## NRK – Nik-related protein kinase, Homo sapiens

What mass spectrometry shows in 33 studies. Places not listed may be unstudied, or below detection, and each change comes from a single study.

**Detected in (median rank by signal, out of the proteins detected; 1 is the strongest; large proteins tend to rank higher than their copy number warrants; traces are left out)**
- NCI-H1568 cells | #660 of 7200 (1 study)
- cancer cell lines | #1100 of 7300 (1 study)
- melanoma | #2000 of 7300 (1 study)
- cholangiocytes | #2200 of 7500 (1 study)
- CHME3 cells | #2000 of 3800 (1 study)
- OV231 cells | #2900 of 7200 (1 study)
- embryonic stem cells | #3500 of 8900 (1 study)
- OVCAR-8 cells | #3000 of 6600 (1 study)
- RPTEC/TERT1 cells | #2500 of 4000 (1 study)
- induced pluripotent stem cells | #3500 of 7800 (3 studies, 3200 to 5400)
- PEO1 cells | #3200 of 6300 (1 study)
- kidney tubular epithelial cells | #3900 of 9200 (1 study)
- placenta barrier model | #3400 of 7000 (1 study)
- A2780 cells | #3300 of 6100 (2 studies, 2300 to 4400)
- HMC3 cells | #3900 of 8100 (2 studies, 3500 to 4300)
- trophectoderm-like cells | #4100 of 8600 (1 study)
- MDA-MB-468 cells | #4700 of 11000 (1 study)
- ES-2 cells | #3100 of 4800 (1 study)
- lentoid bodies | #4300 of 8700 (1 study)
- foreskin fibroblasts | #4400 of 8800 (1 study)
- OVCAR-3 cells | #4600 of 7300 (1 study)
- fibroblasts | #4900 of 7600 (1 study)
- embryoid bodies | #5700 of 9500 (1 study)
- Merkel cell carcinoma xenograft tumor (Homo sapiens with Mus musculus) | #6400 of 11000 (1 study)
- SH-SY5Y cells | #5800 of 8400 (1 study)
- IMR-90 cells | #6100 of 8800 (1 study)

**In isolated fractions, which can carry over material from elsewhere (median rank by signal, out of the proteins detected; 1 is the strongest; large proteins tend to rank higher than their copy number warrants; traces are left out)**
- pancreatic stellate cells, cell surface | #380 of 1800 (1 study)

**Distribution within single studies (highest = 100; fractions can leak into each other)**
- MDA-MB-453 cells 100, SUM185PE cells 69, MDA-MB-468 cells 29, HCC1937 cells 21, down to HCC2157 cells 20
- embryoid bodies 100, embryonic stem cells 85, foreskin fibroblasts 56

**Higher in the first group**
- DAP5 shRNA knockdown vs non-targeting shRNA [human H9 embryonic stem cells grown on Matrigel after passage on mouse feeder fibroblasts]: 3.8x (n=4)
- palbociclib alone (enlarged) vs palbociclib plus Torin1 for 6 days [human RPE1 cells arrested in G1 with palbociclib]: 2.6x (n=3)

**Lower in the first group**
- 20 µM E2 vs untreated [human BT474 breast cancer cells]: 1.9x (n=4)
- gefitinib-resistant HCC827/GR vs parental HCC827 [human HCC827 lung adenocarcinoma cells]: quantified only in HCC827 parental (n=3)
- Torin2 (24 h) vs DMSO [human HMC3 microglial cells]: 1.8x (n=3)
- serum starvation (0.01% FBS, 1 day) vs complete medium [proliferative early-passage human IMR90 lung fibroblasts]: 1.5x (n=3)
- day 7 of neuronal induction vs undifferentiated iPSCs [human iPSC-derived cells carrying doxycycline-inducible NGN2, cultured feeder-free]: 6.9x (n=3)
- day 14 of neuronal induction vs undifferentiated iPSCs [human iPSC-derived cells carrying doxycycline-inducible NGN2, cultured feeder-free]: 5.2x (n=3)
- differentiation for 10 days vs undifferentiated, wild type [human SH-SY5Y neuroblastoma cells]: 8.1x (n=3)
- 4 days vs 0 min of differentiation [human pluripotent stem cells differentiating into cerebral organoids]: 1.9x (n=4)
- 8 days vs 0 min of differentiation [human pluripotent stem cells differentiating into cerebral organoids]: 2.4x (n=4)
- 2% DMSO vs N2B27 medium without DMSO [human naive pluripotent stem cells differentiated in 2D culture toward trophectoderm]: 4.6x

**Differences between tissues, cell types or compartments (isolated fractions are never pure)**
- foreskin fibroblasts vs HS980 embryonic stem cells [Homo sapiens]: 1.5x lower (n=3)

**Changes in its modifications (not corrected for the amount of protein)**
- S1096 phosphorylation (Q7Z2Y5): CT45 siRNA vs control siRNA, untreated [human 59M ovarian cancer cells]: 1.8x lower (n=4)
- S424 phosphorylation (Q7Z2Y5): 10% serum (10 min) vs untreated [human BT-474 cells]: 6.3x lower (n=4)
- S424 phosphorylation (Q7Z2Y5): 10% serum (10 min) vs untreated [human ML-1 cells]: 5.3x higher (n=4)
- S498 phosphorylation (Q7Z2Y5): 10% serum (10 min) vs untreated [human BT-474 cells]: 2.7x lower (n=4)
- S788 phosphorylation (Q7Z2Y5): 10% serum (10 min) vs untreated [human ML-1 cells]: 1.8x lower (n=4)
- S804 phosphorylation (Q7Z2Y5): 10% serum (10 min) vs untreated [human ML-1 cells]: 24x higher (n=4)
- S806 phosphorylation (Q7Z2Y5): 10% serum (10 min) vs untreated [human ML-1 cells]: 23x higher (n=4)
- S852 phosphorylation (Q7Z2Y5): 10% serum (10 min) vs untreated [human BT-474 cells]: 4.1x higher (n=4)
- S852 phosphorylation (Q7Z2Y5): 10% serum (10 min) vs untreated [human ML-1 cells]: 3.5x higher (n=4)
- S855 phosphorylation (Q7Z2Y5): 10% serum (10 min) vs untreated [human BT-474 cells]: 1.6x lower (n=4)
- T35 phosphorylation (Q7Z2Y5): 10% serum (10 min) vs untreated [human ML-1 cells]: 1.5x lower (n=4)
- Y984 phosphorylation (Q7Z2Y5): 10% serum (10 min) vs untreated [human BT-474 cells]: 2.6x lower (n=4)